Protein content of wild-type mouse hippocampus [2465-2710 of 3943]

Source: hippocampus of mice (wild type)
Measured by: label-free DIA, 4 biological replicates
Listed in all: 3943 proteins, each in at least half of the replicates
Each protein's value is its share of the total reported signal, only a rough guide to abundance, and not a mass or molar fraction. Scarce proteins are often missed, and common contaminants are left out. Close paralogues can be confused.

UPF0696 protein C11orf68 homolog (Bles03): 21 ppm; UDP-N-acetylhexosamine pyrophosphorylase (Uap1): 21 ppm; ATP-binding cassette sub-family F member 1 (Abcf1): 21 ppm; Dedicator of cytokinesis protein 10 (Dock10): 21 ppm; Serine/threonine-protein kinase N1 (Pkn1): 21 ppm; Phosphofurin acidic cluster sorting protein 2 (Pacs2): 21 ppm; NADH dehydrogenase [ubiquinone] iron-sulfur protein 7, mitochondrial (Ndufs7): 21 ppm; F-box only protein 22 (Fbxo22): 20 ppm.
Translation initiation factor eIF2B subunit alpha (Eif2b1): 20 ppm; N-alpha-acetyltransferase 30 (Naa30): 20 ppm; Alpha-tocopherol transfer protein-like (Ttpal): 20 ppm; Serine/threonine-protein kinase Nek7 (Nek7): 20 ppm; Indolethylamine N-methyltransferase (Inmt): 20 ppm; Wolframin (Wfs1): 20 ppm; Pumilio homolog 1 (Pum1): 20 ppm; Calmodulin-regulated spectrin-associated protein 1 (Camsap1): 20 ppm.
RalBP1-associated Eps domain-containing protein 2 (Reps2): 20 ppm; IQ motif and SEC7 domain-containing protein 3 (Iqsec3): 20 ppm; G-protein-signaling modulator 1 (Gpsm1): 20 ppm; Ethanolamine-phosphate phospho-lyase (Etnppl): 20 ppm; Immunoglobulin-binding protein 1 (Igbp1): 20 ppm; 26S proteasome non-ATPase regulatory subunit 14 (Psmd14): 20 ppm; sn-1-specific diacylglycerol lipase ABHD11 (Abhd11): 20 ppm; Disks large-associated protein 3 (Dlgap3): 20 ppm.
Metastasis-associated protein MTA2 (Mta2): 20 ppm; Oxysterol-binding protein 2 (Osbp2): 20 ppm; Translation initiation factor eIF2B subunit epsilon (Eif2b5): 20 ppm; Selenocysteine-specific elongation factor (Eefsec): 20 ppm; SH2 domain-containing protein 5 (Sh2d5): 20 ppm, found in 3 of 4; Ena/VASP-like protein (Evl): 20 ppm; Adenosine 5'-monophosphoramidase HINT3 (Hint3): 20 ppm; Metabotropic glycine receptor (Gpr158): 20 ppm.
Methylthioribose-1-phosphate isomerase (Mri1): 20 ppm; Rho GTPase-activating protein 32 (Arhgap32): 20 ppm; Calpain-1 catalytic subunit (Capn1): 20 ppm; Leukocyte elastase inhibitor (Serpinb9): 20 ppm; N-acetylgalactosamine kinase (Galk2): 20 ppm; Synaptosomal-associated protein 29 (Snap29): 20 ppm; Nucleolar and coiled-body phosphoprotein 1 (Nolc1): 20 ppm; Golgi apparatus protein 1 (Glg1): 20 ppm.
Saccharopine dehydrogenase-like oxidoreductase (Sccpdh): 20 ppm; Splicing factor 3A subunit 2 (Sf3a2): 20 ppm; Clusterin (Clu): 20 ppm; NADH dehydrogenase [ubiquinone] iron-sulfur protein 4, mitochondrial (Ndufs4): 20 ppm; Capping protein-inhibiting regulator of actin dynamics (Cracd): 20 ppm; Regulator of MON1-CCZ1 complex (Rmc1): 20 ppm; Phosphatidylinositol transfer protein beta isoform (Pitpnb): 20 ppm; Polyglutamine-binding protein 1 (Pqbp1): 20 ppm.
Phosphatidylinositol 3-kinase catalytic subunit type 3 (Pik3c3): 20 ppm; G-protein coupled receptor-associated protein LMBRD2 (Lmbrd2): 20 ppm; Transmembrane emp24 domain-containing protein 7 (Tmed7): 20 ppm; Arf-GAP with GTPase, ANK repeat and PH domain-containing protein 1 (Agap1): 20 ppm; NADH dehydrogenase [ubiquinone] 1 beta subcomplex subunit 4 (Ndufb4): 19 ppm; PALM2-AKAP2 fusion protein (Pakap): 19 ppm; RalA-binding protein 1 (Ralbp1): 19 ppm; Protein HID1 (Hid1): 19 ppm.
Spliceosome-associated protein CWC15 homolog (Cwc15): 19 ppm; DENN domain-containing protein 4B (Dennd4b): 19 ppm; 2-methoxy-6-polyprenyl-1,4-benzoquinol methylase, mitochondrial (Coq5): 19 ppm; Sodium channel regulatory subunit beta-2 (Scn2b): 19 ppm; Dr1-associated corepressor (Drap1): 19 ppm; Catenin beta-1 (Ctnnb1): 19 ppm; SAM and SH3 domain-containing protein 1 (Sash1): 19 ppm; Ensconsin (Map7): 19 ppm.
GrpE protein homolog 1, mitochondrial (Grpel1): 19 ppm; FK506-binding protein 15 (Fkbp15): 19 ppm; Ral GTPase-activating protein subunit beta (Ralgapb): 19 ppm; Angio-associated migratory cell protein (Aamp): 19 ppm; Tuberin (Tsc2): 19 ppm; VPS35 endosomal protein-sorting factor-like (Vps35l): 19 ppm; E3 ubiquitin-protein ligase UBR1 (Ubr1): 19 ppm; Neurexin-3 (Nrxn3): 19 ppm.
Cyclin-dependent kinase 16 (Cdk16): 19 ppm; SRA stem-loop-interacting RNA-binding protein, mitochondrial (Slirp): 19 ppm; Protein phosphatase PTC7 homolog (Pptc7): 19 ppm; Diacylglycerol kinase theta (Dgkq): 19 ppm; Seizure 6-like protein (Sez6l): 19 ppm; Protein tyrosine phosphatase type IVA 2 (Ptp4a2): 19 ppm; Scrapie-responsive protein 1 (Scrg1): 19 ppm; GTPase-activating Rap/Ran-GAP domain-like protein 3 (Garnl3): 19 ppm.
Golgin subfamily A member 4 (Golga4): 19 ppm; Acidic leucine-rich nuclear phosphoprotein 32 family member B (Anp32b): 19 ppm; Serine/threonine-protein kinase TAO2 (Taok2): 19 ppm; SEC14 domain and spectrin repeat-containing protein 1 (Sestd1): 19 ppm; Glycerophosphocholine phosphodiesterase GPCPD1 (Gpcpd1): 19 ppm; Mevalonate kinase (Mvk): 19 ppm; D-aminoacyl-tRNA deacylase 2 (Dtd2): 19 ppm; Tryptophan 5-hydroxylase 2 (Tph2): 19 ppm.
Ubiquitin carboxyl-terminal hydrolase MINDY-2 (Mindy2): 19 ppm; Coronin-2A (Coro2a): 19 ppm; NADH dehydrogenase [ubiquinone] iron-sulfur protein 5 (Ndufs5): 18 ppm; RNA-binding protein Nova-1 (Nova1): 18 ppm; Megakaryocyte-associated tyrosine-protein kinase (Matk): 18 ppm; Neural cell adhesion molecule 2 (Ncam2): 18 ppm; Flotillin-1 (Flot1): 18 ppm; Gamma-aminobutyric acid receptor-associated protein (Gabarap): 18 ppm, found in 3 of 4.
Importin-4 (Ipo4): 18 ppm; Neutral amino acid transporter A (Slc1a4): 18 ppm; Serine protease HTRA2, mitochondrial (Htra2): 18 ppm; DnaJ homolog subfamily B member 6 (Dnajb6): 18 ppm; Electrogenic aspartate/glutamate antiporter SLC25A12, mitochondrial (Slc25a12): 18 ppm; Ubiquitin thioesterase otulin (Otulin): 18 ppm; Trafficking protein particle complex subunit 13 (Trappc13): 18 ppm; Aggrecan core protein (Acan): 18 ppm.
5'-3' exoribonuclease 2 (Xrn2): 18 ppm; WD repeat-containing protein 26 (Wdr26): 18 ppm; Serine/threonine-protein phosphatase 4 regulatory subunit 3A (Ppp4r3a): 18 ppm; R3H domain-containing protein 2 (R3hdm2): 18 ppm; Serine/arginine-rich splicing factor 6 (Srsf6): 18 ppm; Tropomodulin-1 (Tmod1): 18 ppm; Mitogen-activated protein kinase 9 (Mapk9): 18 ppm; Alpha-N-acetylgalactosaminidase (Naga): 18 ppm.
N-terminal amino-acid N(alpha)-acetyltransferase NatA (Naa12): 18 ppm; Poly [ADP-ribose] polymerase 1 (Parp1): 18 ppm; CUGBP Elav-like family member 4 (Celf4): 18 ppm; Kelch-like protein 22 (Klhl22): 18 ppm; Clavesin-2 (Clvs2): 18 ppm; 5'-AMP-activated protein kinase subunit beta-2 (Prkab2): 18 ppm; Small nuclear ribonucleoprotein F (Snrpf): 18 ppm; Glycine dehydrogenase (decarboxylating), mitochondrial (Gldc): 18 ppm.
TNFAIP3-interacting protein 1 (Tnip1): 18 ppm, found in 3 of 4; Adenine phosphoribosyltransferase (Aprt): 18 ppm; MAP/microtubule affinity-regulating kinase 3 (Mark3): 18 ppm; Tetratricopeptide repeat protein 39C (Ttc39c): 18 ppm; Ras-related protein Rab-33B (Rab33b): 18 ppm; Rho guanine nucleotide exchange factor 6 (Arhgef6): 18 ppm; Fatty-acid amide hydrolase 1 (Faah): 18 ppm; Splicing factor 3B subunit 1 (Sf3b1): 18 ppm.
Prickle-like protein 2 (Prickle2): 18 ppm; Prostaglandin reductase-3 (Ptgr3): 18 ppm; Regulating synaptic membrane exocytosis protein 1 (Rims1): 18 ppm; TBC1 domain family member 24 (Tbc1d24): 18 ppm; Regulator of G-protein signaling 7-binding protein (Rgs7bp): 18 ppm; Adenylyltransferase and sulfurtransferase MOCS3 (Mocs3): 18 ppm; Serine hydroxymethyltransferase, mitochondrial (Shmt2): 18 ppm; Phospholipid phosphatase-related protein type 4 (Plppr4): 18 ppm.
IQ motif and SEC7 domain-containing protein 2 (Iqsec2): 18 ppm; Glutathione S-transferase theta-3 (Gstt3): 18 ppm; Protein farnesyltransferase/geranylgeranyltransferase type-1 subunit alpha (Fnta): 18 ppm; CCR4-NOT transcription complex subunit 9 (Cnot9): 18 ppm; Isoamyl acetate-hydrolyzing esterase 1 homolog (Iah1): 18 ppm; Myotubularin-related protein 12 (Mtmr12): 18 ppm; Protein MEMO1 (Memo1): 18 ppm; NHS-like protein 2 (Nhsl2): 18 ppm.
Mitotic spindle assembly checkpoint protein MAD1 (Mad1l1): 18 ppm; Protein phosphatase 1 regulatory subunit 29 (Elfn2): 18 ppm; Large ribosomal subunit protein eL27 (Rpl27): 18 ppm; Ubiquitin carboxyl-terminal hydrolase 4 (Usp4): 18 ppm; Uridine 5'-monophosphate synthase (Umps): 18 ppm; HECT domain E3 ubiquitin protein ligase 4 (Hectd4): 17 ppm; DDB1- and CUL4-associated factor 7 (Dcaf7): 17 ppm; D-glutamate cyclase, mitochondrial (Dglucy): 17 ppm.
Rho guanine nucleotide exchange factor 11 (Arhgef11): 17 ppm; WD repeat-containing protein 11 (Wdr11): 17 ppm; Monoacylglycerol lipase ABHD6 (Abhd6): 17 ppm; Ubiquitin carboxyl-terminal hydrolase 46 (Usp46): 17 ppm; Probable leucine--tRNA ligase, mitochondrial (Lars2): 17 ppm; Sickle tail protein (Skt): 17 ppm; Small glutamine-rich tetratricopeptide repeat-containing protein alpha (Sgta): 17 ppm; Glutaredoxin-1 (Glrx): 17 ppm.
Rab11 family-interacting protein 2 (Rab11fip2): 17 ppm; tRNA (adenine(58)-N(1))-methyltransferase non-catalytic subunit TRM6 (Trmt6): 17 ppm; 1-phosphatidylinositol 4,5-bisphosphate phosphodiesterase delta-1 (Plcd1): 17 ppm; Phosphatidylinositol 4-phosphate 5-kinase type-1 alpha (Pip5k1a): 17 ppm; Rab-3A-interacting protein (Rab3ip): 17 ppm; SNF-related serine/threonine-protein kinase (Snrk): 17 ppm; Programmed cell death protein 4 (Pdcd4): 17 ppm; Centrin-2 (Cetn2): 17 ppm.
RB1-inducible coiled-coil protein 1 (Rb1cc1): 17 ppm; F-box only protein 3 (Fbxo3): 17 ppm; Large ribosomal subunit protein uL29 (Rpl35): 17 ppm; Calmodulin-regulated spectrin-associated protein 3 (Camsap3): 17 ppm; Tropomyosin alpha-4 chain (Tpm4): 17 ppm; FERM domain-containing protein 4A (Frmd4a): 17 ppm; Kinesin light chain 4 (Klc4): 17 ppm, found in 3 of 4; Guanine nucleotide-binding protein G(I)/G(S)/G(O) subunit gamma-2 (Gng2): 17 ppm.
Protein phosphatase inhibitor 2 (Ppp1r2): 17 ppm; Parafibromin (Cdc73): 17 ppm; E3 ubiquitin-protein ligase HECTD1 (Hectd1): 17 ppm; Spastin (Spast): 17 ppm; Autophagy-related protein 2 homolog B (Atg2b): 17 ppm; GRIP and coiled-coil domain-containing protein 2 (Gcc2): 17 ppm; (Lyso)-N-acylphosphatidylethanolamine lipase (Abhd4): 17 ppm; Inactive dipeptidyl peptidase 10 (Dpp10): 17 ppm.
Glutamine amidotransferase-like class 1 domain-containing protein 1 (Gatd1): 17 ppm; Non-lysosomal glucosylceramidase (Gba2): 17 ppm; Hepatic and glial cell adhesion molecule (Hepacam): 17 ppm; Elongation factor-like GTPase 1 (Efl1): 17 ppm; Protein NipSnap homolog 3B (Nipsnap3b): 17 ppm; NADH dehydrogenase [ubiquinone] 1 alpha subcomplex subunit 5 (Ndufa5): 17 ppm; 5'-AMP-activated protein kinase catalytic subunit alpha-1 (Prkaa1): 17 ppm; Large ribosomal subunit protein eL19 (Rpl19): 17 ppm, found in 3 of 4.
Tumor protein D53 (Tpd52l1): 17 ppm; Protein canopy homolog 2 (Cnpy2): 17 ppm; ATP-binding cassette sub-family F member 3 (Abcf3): 17 ppm; Cell division cycle 5-like protein (Cdc5l): 17 ppm; Immunoglobulin heavy constant gamma 3 (Ighg3): 17 ppm; Tetratricopeptide repeat protein 9B (Ttc9b): 17 ppm; Coiled-coil domain-containing protein 85A (Ccdc85a): 17 ppm; Far upstream element (FUSE) binding protein 3 (Fubp3): 17 ppm.
Serine/threonine-protein phosphatase 2A 56 kDa regulatory subunit beta isoform (Ppp2r5b): 17 ppm; Peroxisomal carnitine O-octanoyltransferase (Crot): 17 ppm; Alpha-parvin (Parva): 17 ppm; Brefeldin A-inhibited guanine nucleotide-exchange protein 1 (Arfgef1): 17 ppm; Immunoglobulin heavy constant gamma 2C (Ighg2c): 17 ppm; EKC/KEOPS complex subunit Lage3 (Lage3): 16 ppm; Acyl-protein thioesterase 2 (Lypla2): 16 ppm; Guanylate cyclase soluble subunit alpha-1 (Gucy1a1): 16 ppm.
Costars family protein ABRACL (Abracl): 16 ppm; Apoptosis-stimulating of p53 protein 1 (Ppp1r13b): 16 ppm; 3',5'-cyclic-AMP phosphodiesterase 4A (Pde4a): 16 ppm; Trafficking protein particle complex subunit 5 (Trappc5): 16 ppm; Flotillin-2 (Flot2): 16 ppm; Membrane-associated guanylate kinase, WW and PDZ domain-containing protein 1 (Magi1): 16 ppm; CCR4-NOT transcription complex subunit 3 (Cnot3): 16 ppm; Intermembrane lipid transfer protein VPS13A (Vps13a): 16 ppm.
Lysocardiolipin acyltransferase 1 (Lclat1): 16 ppm; Golgi resident protein GCP60 (Acbd3): 16 ppm; Trafficking protein particle complex subunit 4 (Trappc4): 16 ppm; Replication protein A 70 kDa DNA-binding subunit (Rpa1): 16 ppm; CDKN2A-interacting protein (Cdkn2aip): 16 ppm; Rho family-interacting cell polarization regulator 1 (Ripor1): 16 ppm; WASH complex subunit 1 (Washc1): 16 ppm; Autotaxin (Enpp2): 16 ppm.
UDP-N-acetylhexosamine pyrophosphorylase-like protein 1 (Uap1l1): 16 ppm; Acetoacetyl-CoA synthetase (Aacs): 16 ppm; eEF1A lysine and N-terminal methyltransferase (Mettl13): 16 ppm; NADPH:adrenodoxin oxidoreductase, mitochondrial (Fdxr): 16 ppm; Large neutral amino acids transporter small subunit 2 (Slc7a8): 16 ppm; Vesicular integral-membrane protein VIP36 (Lman2): 16 ppm; TAF15 RNA polymerase II, TATA box binding protein (TBP)-associated factor (Taf15): 16 ppm; Vacuolar protein sorting-associated protein 33B (Vps33b): 16 ppm.
Iron-sulfur cluster assembly factor IBA57, mitochondrial (Iba57): 16 ppm; E3 ubiquitin-protein transferase MAEA (Maea): 16 ppm; DnaJ homolog subfamily B member 5 (Dnajb5): 16 ppm; Beta-chimaerin (Chn2): 16 ppm, found in 3 of 4; Desmoplakin (Dsp): 16 ppm; Vesicle transport through interaction with t-SNAREs homolog 1B (Vti1b): 16 ppm; Oxysterol-binding protein-related protein 10 (Osbpl10): 16 ppm; Hydroxyacylglutathione hydrolase-like protein (Haghl): 16 ppm.
SLIT-ROBO Rho GTPase-activating protein 1 (Srgap1): 16 ppm; RNA-binding protein Musashi homolog 1 (Msi1): 16 ppm; COMM domain-containing protein 5 (Commd5): 16 ppm; Coiled-coil domain-containing protein 22 (Ccdc22): 16 ppm; TP53-binding protein 1 (Tp53bp1): 16 ppm; WW domain-binding protein 11 (Wbp11): 16 ppm.